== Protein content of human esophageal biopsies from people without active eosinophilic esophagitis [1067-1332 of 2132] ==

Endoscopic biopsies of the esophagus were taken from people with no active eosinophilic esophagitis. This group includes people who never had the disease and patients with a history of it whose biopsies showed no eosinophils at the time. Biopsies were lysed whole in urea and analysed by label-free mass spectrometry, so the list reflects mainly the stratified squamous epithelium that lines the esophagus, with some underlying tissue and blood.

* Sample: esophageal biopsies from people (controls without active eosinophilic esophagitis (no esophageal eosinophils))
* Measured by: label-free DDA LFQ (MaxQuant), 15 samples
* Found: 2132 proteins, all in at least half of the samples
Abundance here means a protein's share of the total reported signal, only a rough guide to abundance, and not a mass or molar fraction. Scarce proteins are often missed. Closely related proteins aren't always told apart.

* CYB5R3, NADH-cytochrome b5 reductase 3: 63 ppm
* PARP1, Poly [ADP-ribose] polymerase 1: 63 ppm
* BICDL2, BICD family-like cargo adapter 2: 63 ppm
* HSPH1, Heat shock protein 105 kDa: 63 ppm
* ACTN1, Alpha-actinin-1: 63 ppm
* PSMD11, 26S proteasome non-ATPase regulatory subunit 11: 63 ppm
* ALAD, Delta-aminolevulinic acid dehydratase: 63 ppm
* FAM162A, Protein FAM162A: 62 ppm
* RAB5C, Ras-related protein Rab-5C: 62 ppm
* CPNE1, Copine-1: 62 ppm
* DDT/DDTL, D-dopachrome decarboxylase: 62 ppm
* DYNLRB1, Dynein light chain roadblock-type 1: 62 ppm
* COX7C, Cytochrome c oxidase subunit 7C, mitochondrial: 62 ppm
* UBQLN1, Ubiquilin-1: 62 ppm
* DPY30, Protein dpy-30 homolog: 62 ppm
* SOD2, Superoxide dismutase [Mn], mitochondrial: 62 ppm
* ATP1B3, Sodium/potassium-transporting ATPase subunit beta-3: 62 ppm
* GDPD3, Lysophospholipase D GDPD3: 62 ppm
* CAV1, Caveolin-1: 62 ppm
* BANF1, Barrier-to-autointegration factor: 62 ppm
* DDX5, Probable ATP-dependent RNA helicase DDX5: 62 ppm
* IMMT, MICOS complex subunit MIC60: 62 ppm
* MAOA, Amine oxidase [flavin-containing] A: 61 ppm
* THRAP3, Thyroid hormone receptor-associated protein 3: 61 ppm
* PFDN1, Prefoldin subunit 1: 61 ppm
* PABPN1/BCL2L2, Polyadenylate-binding protein 2: 61 ppm
* EIF3K, Eukaryotic translation initiation factor 3 subunit K: 61 ppm
* DPP3, Dipeptidyl peptidase 3: 61 ppm
* METAP2, Methionine aminopeptidase 2: 61 ppm
* MGLL, Monoglyceride lipase: 61 ppm
* PSMD10, 26S proteasome non-ATPase regulatory subunit 10: 61 ppm
* SNX6, Sorting nexin-6: 61 ppm
* ECI1, Enoyl-CoA delta isomerase 1, mitochondrial: 61 ppm
* PRKDC, DNA-dependent protein kinase catalytic subunit: 60 ppm
* REXO2, Oligoribonuclease, mitochondrial: 60 ppm
* PRXL2A, Peroxiredoxin-like 2A: 60 ppm
* SDC1, Syndecan-1: 60 ppm
* ATIC, Bifunctional purine biosynthesis protein ATIC: 60 ppm
* G3BP2, Ras GTPase-activating protein-binding protein 2: 60 ppm
* HYOU1, Hypoxia up-regulated protein 1: 60 ppm
* SEC23B, Protein transport protein Sec23B: 60 ppm
* PURA, Transcriptional activator protein Pur-alpha: 60 ppm
* SEC61B, Protein transport protein Sec61 subunit beta: 60 ppm
* ALDOC, Fructose-bisphosphate aldolase C: 60 ppm
* F2, Prothrombin: 59 ppm
* CSNK1A1, Casein kinase I isoform alpha: 59 ppm
* ARHGAP1, Rho GTPase-activating protein 1: 59 ppm
* YAP1, Transcriptional coactivator YAP1: 59 ppm
* ABCE1, ATP-binding cassette sub-family E member 1: 59 ppm
* GPT2, Alanine aminotransferase 2: 59 ppm
* CLIP1, CAP-Gly domain-containing linker protein 1: 59 ppm
* EIF3J, Eukaryotic translation initiation factor 3 subunit J: 59 ppm
* NIT2, Omega-amidase NIT2: 59 ppm
* QDPR, Dihydropteridine reductase: 59 ppm
* ABHD14B, Putative protein-lysine deacylase ABHD14B: 59 ppm
* CRK, Adapter molecule crk: 58 ppm
* NASP, Nuclear autoantigenic sperm protein: 58 ppm
* IFI16, Gamma-interferon-inducible protein 16: 58 ppm
* NUCB2, Nucleobindin-2: 58 ppm
* NCKAP1, Nck-associated protein 1: 58 ppm
* STOML2, Stomatin-like protein 2, mitochondrial: 58 ppm
* KIAA1217, Sickle tail protein homolog: 58 ppm
* PPP1R2/PPP1R2B, Protein phosphatase inhibitor 2: 58 ppm
* SPCS2, Signal peptidase complex subunit 2: 58 ppm
* SEC22B, Vesicle-trafficking protein SEC22b: 58 ppm
* RHCG, Ammonium transporter Rh type C: 58 ppm
* SEC31A, Protein transport protein Sec31A: 58 ppm
* MANF, Mesencephalic astrocyte-derived neurotrophic factor: 57 ppm
* TSG101, Tumor susceptibility gene 101 protein: 57 ppm
* VTA1, Vacuolar protein sorting-associated protein VTA1 homolog: 57 ppm
* LGALS3BP, Galectin-3-binding protein: 57 ppm
* NSDHL, Sterol-4-alpha-carboxylate 3-dehydrogenase, decarboxylating: 57 ppm
* ATP5MF, ATP synthase F(0) complex subunit f, mitochondrial: 57 ppm
* RSL1D1, Ribosomal L1 domain-containing protein 1: 57 ppm
* OSTF1, Osteoclast-stimulating factor 1: 57 ppm
* RBBP7, Histone-binding protein RBBP7: 57 ppm
* SEPTIN8, Septin-8: 57 ppm
* PSMB2, Proteasome subunit beta type-2: 57 ppm
* RAB5A, Ras-related protein Rab-5A: 56 ppm
* GNAS, Guanine nucleotide-binding protein G(s) subunit alpha isoforms short: 56 ppm
* HIGD1A, HIG1 domain family member 1A, mitochondrial: 56 ppm
* NAA50, N-alpha-acetyltransferase 50: 56 ppm
* SUN2, SUN domain-containing protein 2: 56 ppm
* NOP10, H/ACA ribonucleoprotein complex subunit 3: 56 ppm
* PEPD, Xaa-Pro dipeptidase: 56 ppm
* WDR5, WD repeat-containing protein 5: 56 ppm
* MPP7, MAGUK p55 subfamily member 7: 56 ppm
* UBAP2L, Ubiquitin-associated protein 2-like: 56 ppm
* LSM5, U6 snRNA-associated Sm-like protein LSm5: 55 ppm
* SERPING1, Plasma protease C1 inhibitor: 55 ppm
* HSDL2, Hydroxysteroid dehydrogenase-like protein 2: 55 ppm
* APOD, Apolipoprotein D: 55 ppm
* AP2A1, AP-2 complex subunit alpha-1: 55 ppm
* EMD, Emerin: 55 ppm
* PSMD3, 26S proteasome non-ATPase regulatory subunit 3: 55 ppm
* ANP32B, Acidic leucine-rich nuclear phosphoprotein 32 family member B: 55 ppm
* DENR, Density-regulated protein: 55 ppm
* SYTL1, Synaptotagmin-like protein 1: 55 ppm
* UFC1, Ubiquitin-fold modifier-conjugating enzyme 1: 54 ppm
* NDUFA8, NADH dehydrogenase [ubiquinone] 1 alpha subcomplex subunit 8: 54 ppm
* PPP1R12A, Protein phosphatase 1 regulatory subunit 12A: 54 ppm
* NDUFB10, NADH dehydrogenase [ubiquinone] 1 beta subcomplex subunit 10: 54 ppm
* RTN3, Reticulon-3: 54 ppm
* PSMD9, 26S proteasome non-ATPase regulatory subunit 9: 54 ppm
* PNN, Pinin: 54 ppm
* PADI1, Protein-arginine deiminase type-1: 54 ppm
* COPB1, Coatomer subunit beta: 54 ppm
* PITX1, Pituitary homeobox 1: 54 ppm
* NUDT21, Cleavage and polyadenylation specificity factor subunit 5: 54 ppm
* PFDN2, Prefoldin subunit 2: 54 ppm
* EML2, Echinoderm microtubule-associated protein-like 2: 53 ppm
* CA2, Carbonic anhydrase 2: 53 ppm
* LRPPRC, Leucine-rich PPR motif-containing protein, mitochondrial: 53 ppm
* GUK1, Guanylate kinase: 53 ppm
* SLURP2/LYNX1, Secreted Ly-6/uPAR domain-containing protein 2: 53 ppm
* ACOT7, Cytosolic acyl coenzyme A thioester hydrolase: 53 ppm
* PSMB1, Proteasome subunit beta type-1: 53 ppm
* GPD1L, Glycerol-3-phosphate dehydrogenase 1-like protein: 53 ppm
* MVD, Diphosphomevalonate decarboxylase: 53 ppm
* SRRM2, Serine/arginine repetitive matrix protein 2: 53 ppm
* EIF3G, Eukaryotic translation initiation factor 3 subunit G: 53 ppm
* TIMM13, Mitochondrial import inner membrane translocase subunit Tim13: 53 ppm
* CNPY2, Protein canopy homolog 2: 53 ppm
* CAPRIN1, Caprin-1: 52 ppm
* CHCHD3, MICOS complex subunit MIC19: 52 ppm
* DIAPH1, Protein diaphanous homolog 1: 52 ppm
* CLU, Clusterin: 52 ppm
* HNRNPH2, Heterogeneous nuclear ribonucleoprotein H2: 52 ppm
* AZGP1, Zinc-alpha-2-glycoprotein: 52 ppm
* PITHD1, PITH domain-containing protein 1: 52 ppm
* SNRNP70, U1 small nuclear ribonucleoprotein 70 kDa: 52 ppm
* NDUFB4, NADH dehydrogenase [ubiquinone] 1 beta subcomplex subunit 4: 52 ppm
* HDAC1, Histone deacetylase 1: 52 ppm
* VASP, Vasodilator-stimulated phosphoprotein: 52 ppm
* DDX46, Probable ATP-dependent RNA helicase DDX46: 52 ppm
* EIF3E, Eukaryotic translation initiation factor 3 subunit E: 52 ppm
* CHMP1A, Charged multivesicular body protein 1a: 52 ppm
* FUBP3, Far upstream element-binding protein 3: 52 ppm
* PGRMC1, Membrane-associated progesterone receptor component 1: 52 ppm
* SUCLG2, Succinate--CoA ligase [GDP-forming] subunit beta, mitochondrial: 52 ppm
* FUS, RNA-binding protein FUS: 52 ppm
* HNRNPH3, Heterogeneous nuclear ribonucleoprotein H3: 51 ppm
* ALDH1A1, Aldehyde dehydrogenase 1A1: 51 ppm
* TWF2, Twinfilin-2: 51 ppm
* GRPEL1, GrpE protein homolog 1, mitochondrial: 51 ppm
* HNRNPUL1, Heterogeneous nuclear ribonucleoprotein U-like protein 1: 51 ppm
* CCAR2, Cell cycle and apoptosis regulator protein 2: 51 ppm
* SQSTM1, Sequestosome-1: 51 ppm
* GNAI3, Guanine nucleotide-binding protein G(i) subunit alpha-3: 51 ppm
* DKC1, H/ACA ribonucleoprotein complex subunit DKC1: 51 ppm
* RAB5B, Ras-related protein Rab-5B: 51 ppm
* EHD4, EH domain-containing protein 4: 51 ppm
* TSPO, Translocator protein: 51 ppm
* GPX1, Glutathione peroxidase 1: 50 ppm
* GMFB, Glia maturation factor beta: 50 ppm
* ATOX1, Copper transport protein ATOX1: 50 ppm
* APOB, Apolipoprotein B-100: 50 ppm
* COA3, Cytochrome c oxidase assembly factor 3 homolog, mitochondrial: 50 ppm
* UBE2D3, Ubiquitin-conjugating enzyme E2 D3: 49 ppm
* EIF2S2, Eukaryotic translation initiation factor 2 subunit 2: 49 ppm
* INPP1, Inositol polyphosphate 1-phosphatase: 49 ppm
* GBE1, 1,4-alpha-glucan-branching enzyme: 49 ppm
* SNRPA, U1 small nuclear ribonucleoprotein A: 49 ppm
* AK4, Adenylate kinase 4, mitochondrial: 49 ppm
* PRPS2, Ribose-phosphate pyrophosphokinase 2: 48 ppm
* PAFAH1B3, Platelet-activating factor acetylhydrolase IB subunit alpha1: 48 ppm
* KRAS, GTPase KRas: 48 ppm
* CBX5, Chromobox protein homolog 5: 48 ppm
* U2AF2, Splicing factor U2AF 65 kDa subunit: 48 ppm
* MARK2, Serine/threonine-protein kinase MARK2: 48 ppm
* COASY, Bifunctional coenzyme A synthase: 48 ppm
* CPPED1, Serine/threonine-protein phosphatase CPPED1: 48 ppm
* SGTA, Small glutamine-rich tetratricopeptide repeat-containing protein alpha: 48 ppm
* ERMP1, Endoplasmic reticulum metallopeptidase 1: 47 ppm
* PRPF19, Pre-mRNA-processing factor 19: 47 ppm
* PICALM, Phosphatidylinositol-binding clathrin assembly protein: 47 ppm
* PSME3, Proteasome activator complex subunit 3: 47 ppm
* TOMM6, Mitochondrial import receptor subunit TOM6 homolog: 47 ppm
* NOP56, Nucleolar protein 56: 47 ppm
* AK1, Adenylate kinase isoenzyme 1: 47 ppm
* Ube2i, SUMO-conjugating enzyme UBC9: 47 ppm
* GPD2, Glycerol-3-phosphate dehydrogenase, mitochondrial: 47 ppm
* NANS, N-acetylneuraminate-9-phosphate synthase: 47 ppm
* HMOX2, Heme oxygenase 2: 47 ppm
* CSTF2, Cleavage stimulation factor subunit 2: 46 ppm
* LUC7L2/FMC1, Putative RNA-binding protein Luc7-like 2: 46 ppm
* MYO1C, Unconventional myosin-Ic: 46 ppm
* NOLC1, Nucleolar and coiled-body phosphoprotein 1: 46 ppm
* DLG1, Disks large homolog 1: 46 ppm
* IMUP, Immortalization up-regulated protein: 46 ppm
* LPP, Lipoma-preferred partner: 46 ppm
* REEP5, Receptor expression-enhancing protein 5: 46 ppm
* PACSIN3, Protein kinase C and casein kinase substrate in neurons protein 3: 46 ppm
* TRIP6, Thyroid receptor-interacting protein 6: 46 ppm
* USO1, General vesicular transport factor p115: 46 ppm
* HGS, Hepatocyte growth factor-regulated tyrosine kinase substrate: 46 ppm
* SEPTIN10, Septin-10: 45 ppm
* THUMPD1, THUMP domain-containing protein 1: 45 ppm
* LIMA1, LIM domain and actin-binding protein 1: 45 ppm
* SUPT16H, FACT complex subunit SPT16: 45 ppm
* PRMT5, Protein arginine N-methyltransferase 5: 45 ppm
* DPYSL2, Dihydropyrimidinase-related protein 2: 45 ppm
* FLG, Filaggrin: 45 ppm
* GTF2I, General transcription factor II-I: 45 ppm
* PCCA, Propionyl-CoA carboxylase alpha chain, mitochondrial: 45 ppm
* SNX1, Sorting nexin-1: 45 ppm
* EIF5B, Eukaryotic translation initiation factor 5B: 45 ppm
* LMAN1, Protein ERGIC-53: 45 ppm
* PPP2R2A, Serine/threonine-protein phosphatase 2A 55 kDa regulatory subunit B alpha isoform: 44 ppm
* ATP5MG, ATP synthase F(0) complex subunit g, mitochondrial: 44 ppm
* PSMB3, Proteasome subunit beta type-3: 44 ppm
* ATL3, Atlastin-3: 44 ppm
* RBX1, E3 ubiquitin-protein ligase RBX1: 43 ppm
* AARS1, Alanine--tRNA ligase, cytoplasmic: 43 ppm
* FAM114A1, Protein NOXP20: 43 ppm
* SF3A1, Splicing factor 3A subunit 1: 43 ppm
* CSDE1, Cold shock domain-containing protein E1: 43 ppm
* AMBP, Protein AMBP: 43 ppm
* APPL1, DCC-interacting protein 13-alpha: 43 ppm
* TIMM9, Mitochondrial import inner membrane translocase subunit Tim9: 43 ppm
* TXLNA, Alpha-taxilin: 43 ppm
* ATG3, Ubiquitin-like-conjugating enzyme ATG3: 43 ppm
* COPE, Coatomer subunit epsilon: 43 ppm
* CIAPIN1, Anamorsin: 43 ppm
* COL1A2, Collagen alpha-2(I) chain: 43 ppm
* DDX6, Probable ATP-dependent RNA helicase DDX6: 42 ppm
* UNC45A, Protein unc-45 homolog A: 42 ppm
* PSAT1, Phosphoserine aminotransferase: 42 ppm
* CAMK2D, Calcium/calmodulin-dependent protein kinase type II subunit delta: 42 ppm
* EIF4EBP1, Eukaryotic translation initiation factor 4E-binding protein 1: 42 ppm
* AP1M2, AP-1 complex subunit mu-2: 42 ppm
* RBP4, Retinol-binding protein 4: 42 ppm
* EGFR, Epidermal growth factor receptor: 42 ppm
* GDI1, Rab GDP dissociation inhibitor alpha: 42 ppm
* RALB, Ras-related protein Ral-B: 42 ppm
* HSPG2, Basement membrane-specific heparan sulfate proteoglycan core protein: 42 ppm
* HSD17B8, (3R)-3-hydroxyacyl-CoA dehydrogenase: 41 ppm
* PAK2, Serine/threonine-protein kinase PAK 2: 41 ppm
* GRIPAP1, GRIP1-associated protein 1: 41 ppm
* ZNF207, BUB3-interacting and GLEBS motif-containing protein ZNF207: 41 ppm
* ACADM, Medium-chain specific acyl-CoA dehydrogenase, mitochondrial: 41 ppm
* PABPC4, Polyadenylate-binding protein 4: 41 ppm
* EIF4G2, Eukaryotic translation initiation factor 4 gamma 2: 41 ppm
* PBDC1, Protein PBDC1: 41 ppm
* CKB, Creatine kinase B-type: 41 ppm
* ADSS2, Adenylosuccinate synthetase isozyme 2: 41 ppm
* MCCC2, Methylcrotonoyl-CoA carboxylase beta chain, mitochondrial: 41 ppm
* SF3A2, Splicing factor 3A subunit 2: 41 ppm
* NSF, Vesicle-fusing ATPase: 41 ppm
* COL6A1, Collagen alpha-1(VI) chain: 41 ppm
* PDCD6, Programmed cell death protein 6: 41 ppm
* MAGOHB, Protein mago nashi homolog 2: 40 ppm
* UBTF, Nucleolar transcription factor 1: 40 ppm
* MAPK13, Mitogen-activated protein kinase 13: 40 ppm
* CASP3, Caspase-3: 40 ppm
* MTDH, Protein LYRIC: 40 ppm
* DNM2, Dynamin-2: 40 ppm
* SEC24C, Protein transport protein Sec24C: 40 ppm
* ATP6V1D, V-type proton ATPase subunit D: 40 ppm
* FLOT1, Flotillin-1: 40 ppm
* FARSA, Phenylalanine--tRNA ligase alpha subunit: 40 ppm
* PML, Protein PML: 40 ppm
* FAM120A, Constitutive coactivator of PPAR-gamma-like protein 1: 40 ppm
* IGBP1, Immunoglobulin-binding protein 1: 40 ppm
* SSH3, Protein phosphatase Slingshot homolog 3: 40 ppm
* ARFIP1, Arfaptin-1: 40 ppm